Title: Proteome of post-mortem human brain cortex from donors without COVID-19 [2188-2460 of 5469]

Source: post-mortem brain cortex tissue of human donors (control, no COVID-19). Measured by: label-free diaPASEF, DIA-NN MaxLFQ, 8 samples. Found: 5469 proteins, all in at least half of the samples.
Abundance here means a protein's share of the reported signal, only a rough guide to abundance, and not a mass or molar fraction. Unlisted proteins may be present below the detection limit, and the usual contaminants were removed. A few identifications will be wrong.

Copper transport protein ATOX1 (ATOX1) [O00244]: 55 ppm; Adenosine 5'-monophosphoramidase HINT2 (HINT2) [Q9BX68]: 55 ppm; Protein phosphatase 1B (PPM1B) [O75688]: 55 ppm; Rho-associated protein kinase 2 (ROCK2) [O75116]: 55 ppm; Protein kinase C and casein kinase substrate in neurons protein 2 (PACSIN2) [Q9UNF0]: 55 ppm; Presequence protease, mitochondrial (PITRM1) [Q5JRX3]: 55 ppm; Aminopeptidase B (RNPEP) [Q9H4A4]: 55 ppm; Myelin-associated oligodendrocyte basic protein (MOBP) [Q13875]: 55 ppm; Small nuclear ribonucleoprotein Sm D1 (SNRPD1) [P62314]: 55 ppm; Proline-rich transmembrane protein 3 (PRRT3) [Q5FWE3]: 55 ppm; Serine/threonine-protein kinase BRSK2 (BRSK2) [Q8IWQ3]: 55 ppm; Kinesin light chain 1 (KLC1) [Q07866]: 55 ppm; Mitochondrial fission factor (MFF) [Q9GZY8]: 55 ppm; Protein disulfide-isomerase A4 (PDIA4) [P13667]: 55 ppm; Iron-sulfur clusters transporter ABCB7, mitochondrial (ABCB7) [O75027]: 55 ppm; Protein piccolo (PCLO) [Q9Y6V0]: 55 ppm, found in 7 of 8; Spectrin beta chain, erythrocytic (SPTB) [P11277]: 55 ppm; Protein enabled homolog (ENAH) [Q8N8S7]: 55 ppm; Phosphoserine phosphatase (PSPH) [P78330]: 55 ppm; Clathrin interactor 1 (CLINT1) [Q14677]: 55 ppm; Extended synaptotagmin-2 (ESYT2) [A0FGR8]: 55 ppm; Gamma-aminobutyric acid receptor-associated protein-like 1 (GABARAPL1) [Q9H0R8]: 55 ppm; Serine/threonine-protein kinase TAO3 (TAOK3) [Q9H2K8]: 55 ppm; Transformer-2 protein homolog beta (TRA2B) [P62995]: 55 ppm; Signal recognition particle subunit SRP54 (SRP54) [P61011]: 55 ppm; BH3-interacting domain death agonist (BID) [P55957]: 55 ppm; Large ribosomal subunit protein eL43 (RPL37A) [P61513]: 54 ppm; Exocyst complex component 7 (EXOC7) [Q9UPT5]: 54 ppm; Transforming acidic coiled-coil-containing protein 1 (TACC1) [O75410]: 54 ppm.
Prostaglandin reductase 3 (PTGR3) [Q8N4Q0]: 54 ppm; Inverted formin-2 (INF2) [Q27J81]: 54 ppm; Glycylpeptide N-tetradecanoyltransferase 1 (NMT1) [P30419]: 54 ppm; CD99 antigen-like protein 2 (CD99L2) [Q8TCZ2]: 54 ppm; Protein Shroom3 (SHROOM3) [Q8TF72]: 54 ppm; Microtubule-associated protein 1S (MAP1S) [Q66K74]: 54 ppm; 2-iminobutanoate/2-iminopropanoate deaminase (RIDA) [P52758]: 54 ppm; Coiled-coil domain-containing protein 90B, mitochondrial (CCDC90B) [Q9GZT6]: 54 ppm; SRSF protein kinase 2 (SRPK2) [P78362]: 54 ppm; Rap1 GTPase-activating protein 1 (RAP1GAP) [P47736]: 54 ppm; CDP-diacylglycerol--inositol 3-phosphatidyltransferase (CDIPT) [O14735]: 54 ppm; Tripartite motif-containing protein 3 (TRIM3) [O75382]: 54 ppm; Lipid droplet-associated hydrolase (LDAH) [Q9H6V9]: 54 ppm; Splicing factor 3B subunit 3 (SF3B3) [Q15393]: 54 ppm; Gamma-glutamylcyclotransferase (GGCT) [O75223]: 53 ppm; Pre-mRNA-processing factor 19 (PRPF19) [Q9UMS4]: 53 ppm; Syntaxin-7 (STX7) [O15400]: 53 ppm; Glutamate decarboxylase 2 (GAD2) [Q05329]: 53 ppm, found in 7 of 8; Endoplasmic reticulum metallopeptidase 1 (ERMP1) [Q7Z2K6]: 53 ppm; cAMP-dependent protein kinase type I-beta regulatory subunit (PRKAR1B) [P31321]: 53 ppm; Bis(5'-nucleosyl)-tetraphosphatase [asymmetrical] (NUDT2) [P50583]: 53 ppm; Protein phosphatase 1E (PPM1E) [Q8WY54]: 53 ppm; Protein SGT1 homolog (SUGT1) [Q9Y2Z0]: 53 ppm; Phosphatidylinositol-binding clathrin assembly protein (PICALM) [Q13492]: 53 ppm; Microtubule-associated protein 4 (MAP4) [P27816]: 53 ppm; Double C2-like domain-containing protein alpha (DOC2A) [Q14183]: 53 ppm; Histone H1.10 (H1-10) [Q92522]: 53 ppm; Protein DEK (DEK) [P35659]: 53 ppm; Bcl-2-like protein 2 (BCL2L2) [Q92843]: 53 ppm.
Serine/arginine-rich splicing factor 10 (SRSF10) [O75494]: 53 ppm; U6 snRNA-associated Sm-like protein LSm3 (LSM3) [P62310]: 53 ppm; Serine/threonine-protein phosphatase 2A 56 kDa regulatory subunit gamma isoform (PPP2R5C) [Q13362]: 53 ppm; RNA-binding protein 8A (RBM8A) [Q9Y5S9]: 53 ppm; Sodium channel regulatory subunit beta-4 (SCN4B) [Q8IWT1]: 53 ppm; Nuclear ubiquitous casein and cyclin-dependent kinase substrate 1 (NUCKS1) [Q9H1E3]: 53 ppm; Acyl-protein thioesterase 2 (LYPLA2) [O95372]: 53 ppm; Membrane-bound acylglycerophosphatidylinositol O-acyltransferase MBOAT7 (MBOAT7) [Q96N66]: 53 ppm; U6 snRNA-associated Sm-like protein LSm8 (LSM8) [O95777]: 53 ppm; Neurobeachin (NBEA) [Q8NFP9]: 53 ppm; LYR motif-containing protein 1 (LYRM1) [O43325]: 53 ppm, found in 7 of 8; SLIT-ROBO Rho GTPase-activating protein 2 (SRGAP2) [O75044]: 53 ppm; Histone-lysine N-methyltransferase 2D (KMT2D) [O14686]: 53 ppm, found in 6 of 8; Dynactin subunit 4 (DCTN4) [Q9UJW0]: 53 ppm; Protein IFIT1 homolog B (IFIT1B) [Q5T764]: 53 ppm, found in 7 of 8; Carnitine O-palmitoyltransferase 1, liver isoform (CPT1A) [P50416]: 53 ppm; Ubiquitin-fold modifier-conjugating enzyme 1 (UFC1) [Q9Y3C8]: 53 ppm; Eukaryotic initiation factor 4A-III (EIF4A3) [P38919]: 52 ppm; Elongation factor G, mitochondrial (GFM1) [Q96RP9]: 52 ppm; Transgelin (TAGLN) [Q01995]: 52 ppm; DCN1-like protein 1 (DCUN1D1) [Q96GG9]: 52 ppm; CKLF-like MARVEL transmembrane domain-containing protein 5 (CMTM5) [Q96DZ9]: 52 ppm; Membrane-associated guanylate kinase, WW and PDZ domain-containing protein 2 (MAGI2) [Q86UL8]: 52 ppm; Transmembrane 9 superfamily member 2 (TM9SF2) [Q99805]: 52 ppm; Lupus La protein (SSB) [P05455]: 52 ppm; U6 snRNA-associated Sm-like protein LSm7 (LSM7) [Q9UK45]: 52 ppm, found in 7 of 8; P2X purinoceptor 7 (P2RX7) [Q99572]: 52 ppm, found in 7 of 8; 4'-phosphopantetheine phosphatase (PANK4) [Q9NVE7]: 52 ppm; eIF5-mimic protein 1 (BZW2) [Q9Y6E2]: 52 ppm.
Serine/threonine-protein phosphatase 2A 55 kDa regulatory subunit B beta isoform (PPP2R2B/PPP2R2D/PPP2R2C) [Q00005]: 52 ppm; Mitochondrial-processing peptidase subunit beta (PMPCB) [O75439]: 52 ppm; ADP-dependent glucokinase (ADPGK) [Q9BRR6]: 52 ppm, found in 7 of 8; Mitochondrial import inner membrane translocase subunit Tim13 (TIMM13) [Q9Y5L4]: 52 ppm; HCLS1-associated protein X-1 (HAX1) [O00165]: 52 ppm; Alpha-1-acid glycoprotein 1 (ORM1) [P02763]: 52 ppm; Neurabin-1 (PPP1R9A) [Q9ULJ8]: 52 ppm, found in 7 of 8; Aminoacylase-1 (ACY1) [Q03154]: 52 ppm; SHC-transforming protein 3 (SHC3) [Q92529]: 52 ppm; Centromere/kinetochore protein zw10 homolog (ZW10) [O43264]: 52 ppm; Calcium load-activated calcium channel (TMCO1) [Q9UM00]: 52 ppm; ADP-ribosylhydrolase ARH3 (ADPRS) [Q9NX46]: 52 ppm; Glycogen [starch] synthase, muscle (GYS1) [P13807]: 52 ppm; Centrosomal protein of 170 kDa (CEP170) [Q5SW79]: 52 ppm; Peptidyl-prolyl cis-trans isomerase D (PPID) [Q08752]: 52 ppm; SLIT-ROBO Rho GTPase-activating protein 3 (SRGAP3) [O43295]: 52 ppm; Mitochondrial adenyl nucleotide antiporter SLC25A24 (SLC25A24) [Q6NUK1]: 52 ppm; SH3 domain-containing kinase-binding protein 1 (SH3KBP1) [Q96B97]: 52 ppm; Protein O-mannosyl-transferase TMTC3 (TMTC3) [Q6ZXV5]: 52 ppm; Large ribosomal subunit protein uL14 (RPL23) [P62829]: 51 ppm; Malonyl-CoA decarboxylase, mitochondrial (MLYCD) [O95822]: 51 ppm; Mitochondrial chaperone BCS1 (BCS1L) [Q9Y276]: 51 ppm; Zinc transporter ZIP10 (SLC39A10) [Q9ULF5]: 51 ppm; Putative protein-lysine deacylase ABHD14B (ABHD14B) [Q96IU4]: 51 ppm; Nidogen-2 (NID2) [Q14112]: 51 ppm; Calmodulin-regulated spectrin-associated protein 3 (CAMSAP3) [Q9P1Y5]: 51 ppm; Tubulin-specific chaperone E (TBCE) [Q15813]: 51 ppm; Synaptotagmin-3 (SYT3) [Q9BQG1]: 51 ppm; Lysozyme C (LYZ) [P61626]: 51 ppm.
Lysosomal acid phosphatase (ACP2) [P11117]: 51 ppm; Mannosyl-oligosaccharide glucosidase (MOGS) [Q13724]: 51 ppm; Myosin light chain kinase, smooth muscle (MYLK) [Q15746]: 51 ppm; Lipopolysaccharide-responsive and beige-like anchor protein (LRBA/NBEA) [P50851]: 51 ppm; NADH dehydrogenase [ubiquinone] 1 alpha subcomplex assembly factor 4 (NDUFAF4) [Q9P032]: 51 ppm; Coiled-coil domain-containing protein 92 (CCDC92) [Q53HC0]: 51 ppm; ATP-binding cassette sub-family E member 1 (ABCE1) [P61221]: 51 ppm; Triokinase/FMN cyclase (TKFC) [Q3LXA3]: 51 ppm; Inosine triphosphate pyrophosphatase (ITPA) [Q9BY32]: 51 ppm; Aldehyde dehydrogenase X, mitochondrial (ALDH1B1) [P30837]: 51 ppm; Voltage-dependent P/Q-type calcium channel subunit alpha-1A (CACNA1A) [O00555]: 51 ppm, found in 7 of 8; Citron Rho-interacting kinase (CIT) [O14578]: 51 ppm; Ubiquitin-like-conjugating enzyme ATG3 (ATG3) [Q9NT62]: 51 ppm; DnaJ homolog subfamily B member 11 (DNAJB11) [Q9UBS4]: 51 ppm; Exocyst complex component 8 (EXOC8) [Q8IYI6]: 51 ppm; Signal peptidase complex subunit 2 (SPCS2) [Q15005]: 51 ppm; Antithrombin-III (SERPINC1) [P01008]: 51 ppm; Serum paraoxonase/arylesterase 2 (PON2) [Q15165]: 51 ppm; Myotubularin-related protein 9 (MTMR9) [Q96QG7]: 51 ppm; Wolframin (WFS1) [O76024]: 51 ppm; Proline dehydrogenase 1, mitochondrial (PRODH) [O43272]: 51 ppm; Ral GTPase-activating protein subunit beta (RALGAPB) [Q86X10]: 51 ppm; Polyadenylate-binding protein-interacting protein 1 (PAIP1) [Q9H074]: 51 ppm; Protein S100-A4 (S100A4) [P26447]: 51 ppm; ABC-type oligopeptide transporter ABCB9 (ABCB9) [Q9NP78]: 51 ppm, found in 7 of 8; Hormone-sensitive lipase (LIPE) [Q05469]: 51 ppm; Pyruvate kinase PKLR (PKLR) [P30613]: 51 ppm; Uroporphyrinogen decarboxylase (UROD) [P06132]: 51 ppm; D-2-hydroxyglutarate dehydrogenase, mitochondrial (D2HGDH) [Q8N465]: 50 ppm.
Eukaryotic translation initiation factor 3 subunit E (EIF3E) [P60228]: 50 ppm; Huntingtin-interacting protein 1 (HIP1) [O00291]: 50 ppm; Ubiquinone biosynthesis monooxygenase COQ6, mitochondrial (COQ6) [Q9Y2Z9]: 50 ppm; Guided entry of tail-anchored proteins factor 1 (GET1) [O00258]: 50 ppm; Immunoglobulin heavy variable 6-1 (IGHV6-1) [A0A0B4J1U7]: 50 ppm, found in 7 of 8; BTB/POZ domain-containing protein KCTD16 (KCTD16) [Q68DU8]: 50 ppm, found in 7 of 8; Transcription factor BTF3 homolog 4 (BTF3L4) [Q96K17]: 50 ppm; Serum amyloid A-1 protein (SAA1/SAA2) [P0DJI8]: 50 ppm, found in 7 of 8; BOS complex subunit NOMO3 (NOMO3/NOMO2) [P69849]: 50 ppm; Rab11 family-interacting protein 5 (RAB11FIP5) [Q9BXF6]: 50 ppm; Calcium-independent phospholipase A2-gamma (PNPLA8) [Q9NP80]: 50 ppm; Enhancer of rudimentary homolog (ERH) [P84090]: 50 ppm; Ras-related protein M-Ras (MRAS) [O14807]: 50 ppm; Epidermal growth factor receptor substrate 15 (EPS15) [P42566]: 50 ppm; Ephrin type-B receptor 2 (EPHB2) [P29323]: 50 ppm; Protein ERGIC-53 (LMAN1) [P49257]: 50 ppm; Adaptin ear-binding coat-associated protein 2 (NECAP2) [Q9NVZ3]: 50 ppm; C-reactive protein (CRP) [P02741]: 50 ppm, found in 7 of 8; Integrin alpha-7 (ITGA7) [Q13683]: 50 ppm; Small glutamine-rich tetratricopeptide repeat-containing protein alpha (SGTA) [O43765]: 50 ppm; Large ribosomal subunit protein bL19m (MRPL19) [P49406]: 50 ppm; Probable ATP-dependent RNA helicase DDX5 (DDX5) [P17844]: 50 ppm; Rho GTPase-activating protein 23 (ARHGAP23) [Q9P227]: 50 ppm, found in 7 of 8; Immunoglobulin heavy constant gamma 2 (IGHG2) [P01859]: 50 ppm, found in 7 of 8; Exocyst complex component 3 (EXOC3) [O60645]: 50 ppm; NADPH-dependent 3-demethoxyubiquinone 3-hydroxylase, mitochondrial (COQ7) [Q99807]: 50 ppm; WD repeat and FYVE domain-containing protein 1 (WDFY1) [Q8IWB7]: 50 ppm; WD repeat-containing protein 44 (WDR44) [Q5JSH3]: 50 ppm; Cell cycle and apoptosis regulator protein 2 (CCAR2) [Q8N163]: 50 ppm.
PDZ domain-containing protein GIPC1 (GIPC1) [O14908]: 50 ppm; Inter-alpha-trypsin inhibitor heavy chain H5 (ITIH5) [Q86UX2]: 50 ppm; Vacuolar fusion protein CCZ1 homolog B (CCZ1B/CCZ1) [P86790]: 50 ppm; Apolipoprotein B-100 (APOB) [P04114]: 50 ppm; Alanyl-tRNA editing protein Aarsd1 (AARSD1) [Q9BTE6]: 50 ppm; Spermatogenesis-associated protein 33 (SPATA33) [Q96N06]: 50 ppm; Polyribonucleotide nucleotidyltransferase 1, mitochondrial (PNPT1) [Q8TCS8]: 49 ppm; V-type proton ATPase subunit G 1 (ATP6V1G1) [O75348]: 49 ppm; RAC-gamma serine/threonine-protein kinase (AKT3) [Q9Y243]: 49 ppm; Arf-GAP with SH3 domain, ANK repeat and PH domain-containing protein 1 (ASAP1) [Q9ULH1]: 49 ppm; Dedicator of cytokinesis protein 4 (DOCK4) [Q8N1I0]: 49 ppm; Polyadenylate-binding protein 4 (PABPC4) [Q13310]: 49 ppm; Trafficking protein particle complex subunit 12 (TRAPPC12) [Q8WVT3]: 49 ppm; Vitamin K epoxide reductase complex subunit 1-like protein 1 (VKORC1L1) [Q8N0U8]: 49 ppm; Methylmalonyl-CoA epimerase, mitochondrial (MCEE) [Q96PE7]: 49 ppm; Guanylate cyclase soluble subunit alpha-2 (GUCY1A2) [P33402]: 49 ppm; Apoptotic chromatin condensation inducer in the nucleus (ACIN1) [Q9UKV3]: 49 ppm; RAB11-binding protein RELCH (RELCH) [Q9P260]: 49 ppm; RNA-binding protein Nova-2 (NOVA2) [Q9UNW9]: 49 ppm; Ubiquinone biosynthesis protein COQ9, mitochondrial (COQ9) [O75208]: 49 ppm; Mitochondrial import receptor subunit TOM22 homolog (TOMM22) [Q9NS69]: 49 ppm; APC membrane recruitment protein 2 (AMER2) [Q8N7J2]: 49 ppm; Eukaryotic translation initiation factor 3 subunit B (EIF3B) [P55884]: 49 ppm; Macrophage-capping protein (CAPG) [P40121]: 49 ppm; Hepatoma-derived growth factor (HDGF) [P51858]: 49 ppm; Vacuolar protein sorting-associated protein 16 homolog (VPS16) [Q9H269]: 49 ppm; Multimerin-2 (MMRN2) [Q9H8L6]: 49 ppm, found in 7 of 8; Protein NipSnap homolog 3B (NIPSNAP3B) [Q9BS92]: 49 ppm; STAM-binding protein (STAMBP) [O95630]: 49 ppm.
Inositol-3-phosphate synthase 1 (ISYNA1) [Q9NPH2]: 49 ppm; Putative phospholipase B-like 2 (PLBD2) [Q8NHP8]: 49 ppm; Translation initiation factor eIF2B subunit epsilon (EIF2B5) [Q13144]: 49 ppm, found in 7 of 8; Repulsive guidance molecule A (RGMA) [Q96B86]: 49 ppm; Coiled-coil and C2 domain-containing protein 1A (CC2D1A) [Q6P1N0]: 49 ppm; Disks large-associated protein 1 (DLGAP1) [O14490]: 49 ppm; Secretory carrier-associated membrane protein 3 (SCAMP3) [O14828]: 49 ppm; 3-oxoacyl-[acyl-carrier-protein] reductase (CBR4) [Q8N4T8]: 49 ppm; NADH dehydrogenase [ubiquinone] 1 alpha subcomplex subunit 3 (NDUFA3) [O95167]: 49 ppm; RUN domain-containing protein 3A (RUNDC3A) [Q59EK9]: 49 ppm, found in 7 of 8; F-box only protein 22 (FBXO22) [Q8NEZ5]: 48 ppm; Heat shock factor-binding protein 1 (HSBP1) [O75506]: 48 ppm; Large ribosomal subunit protein uL13 (RPL13A) [P40429]: 48 ppm; MTOR-associated protein MEAK7 (MEAK7) [Q6P9B6]: 48 ppm; SUMO-activating enzyme subunit 2 (UBA2) [Q9UBT2]: 48 ppm; Calponin-3 (CNN3) [Q15417]: 48 ppm; Serine/threonine-protein kinase WNK2 (WNK2) [Q9Y3S1]: 48 ppm; Heme-binding protein 2 (HEBP2) [Q9Y5Z4]: 48 ppm; Protocadherin-7 (PCDH7) [O60245]: 48 ppm; Cytosolic iron-sulfur assembly component 2B (CIAO2B) [Q9Y3D0]: 48 ppm; Small ribosomal subunit protein mS23 (MRPS23) [Q9Y3D9]: 48 ppm; Adhesion G protein-coupled receptor L3 (ADGRL3) [Q9HAR2]: 48 ppm; Ankyrin-1 (ANK1) [P16157]: 48 ppm; COMM domain-containing protein 9 (COMMD9) [Q9P000]: 48 ppm; Alpha-tubulin N-acetyltransferase 1 (ATAT1) [Q5SQI0]: 48 ppm; Leucine-rich repeat-containing protein 20 (LRRC20) [Q8TCA0]: 48 ppm; Ephrin type-A receptor 4 (EPHA4) [P54764]: 48 ppm; Inositol polyphosphate 5-phosphatase OCRL (OCRL) [Q01968]: 48 ppm; Patatin-like phospholipase domain-containing protein 6 (PNPLA6) [Q8IY17]: 48 ppm.
Galectin-related protein (LGALSL) [Q3ZCW2]: 48 ppm; H(+)/Cl(-) exchange transporter 4 (CLCN4) [P51793]: 48 ppm; E3 ubiquitin-protein ligase TRIM36 (TRIM36) [Q9NQ86]: 48 ppm; Actin-binding LIM protein 2 (ABLIM2) [Q6H8Q1]: 48 ppm; Selenoprotein F (SELENOF) [O60613]: 48 ppm; PiggyBac transposable element-derived protein 5 (PGBD5) [Q8N414]: 48 ppm; 5'-AMP-activated protein kinase catalytic subunit alpha-1 (PRKAA1) [Q13131]: 48 ppm; Transmembrane protein 160 (TMEM160) [Q9NX00]: 48 ppm; Eukaryotic translation initiation factor 3 subunit J (EIF3J) [O75822]: 48 ppm; Dystrophin (DMD) [P11532]: 48 ppm; Regulating synaptic membrane exocytosis protein 1 (RIMS1) [Q86UR5]: 48 ppm, found in 7 of 8; Potassium voltage-gated channel subfamily KQT member 2 (KCNQ2) [O43526]: 48 ppm; Regulatory-associated protein of mTOR (RPTOR) [Q8N122]: 48 ppm; Serine protease HTRA2, mitochondrial (HTRA2) [O43464]: 48 ppm; Metaxin-3 (MTX3) [Q5HYI7]: 48 ppm; Ras-related protein Rab-4A (RAB4A) [P20338]: 47 ppm; Phospholipase A-2-activating protein (PLAA) [Q9Y263]: 47 ppm; Receptor-type tyrosine-protein phosphatase N2 (PTPRN2) [Q92932]: 47 ppm; Inactive phospholipase C-like protein 1 (PLCL1) [Q15111]: 47 ppm; Pleckstrin homology domain-containing family O member 2 (PLEKHO2) [Q8TD55]: 47 ppm; BTB/POZ domain-containing protein KCTD8 (KCTD8) [Q6ZWB6]: 47 ppm, found in 7 of 8; Putative peptidyl-tRNA hydrolase PTRHD1 (PTRHD1) [Q6GMV3]: 47 ppm; Plexin-B1 (PLXNB1) [O43157]: 47 ppm; Mitochondrial import inner membrane translocase subunit TIM16 (PAM16) [Q9Y3D7]: 47 ppm; MMS19 nucleotide excision repair protein homolog (MMS19) [Q96T76]: 47 ppm; 26S proteasome non-ATPase regulatory subunit 9 (PSMD9) [O00233]: 47 ppm; Ras-related protein Rab-22A (RAB22A) [Q9UL26]: 47 ppm; Far upstream element-binding protein 1 (FUBP1) [Q96AE4]: 47 ppm; Phosphoenolpyruvate carboxykinase [GTP], mitochondrial (PCK2) [Q16822]: 47 ppm, found in 7 of 8.
C2 domain-containing protein 5 (C2CD5) [Q86YS7]: 47 ppm, found in 7 of 8; Eukaryotic translation elongation factor 1 epsilon-1 (EEF1E1) [O43324]: 47 ppm; Phosphatidylinositol-3,5-bisphosphate 3-phosphatase MTMR2 (MTMR2) [Q13614]: 47 ppm; Eukaryotic initiation factor 4A-I (EIF4A1) [P60842]: 47 ppm; Complement factor H (CFH) [P08603]: 47 ppm; Coiled-coil domain-containing protein 127 (CCDC127) [Q96BQ5]: 47 ppm; Large ribosomal subunit protein mL46 (MRPL46) [Q9H2W6]: 47 ppm; Insulin-like growth factor-binding protein 7 (IGFBP7) [Q16270]: 47 ppm; COMM domain-containing protein 2 (COMMD2) [Q86X83]: 47 ppm; ADP-ribose glycohydrolase MACROD2 (MACROD2) [A1Z1Q3]: 47 ppm; Cancer-related nucleoside-triphosphatase (NTPCR) [Q9BSD7]: 47 ppm; PI-PLC X domain-containing protein 3 (PLCXD3) [Q63HM9]: 47 ppm.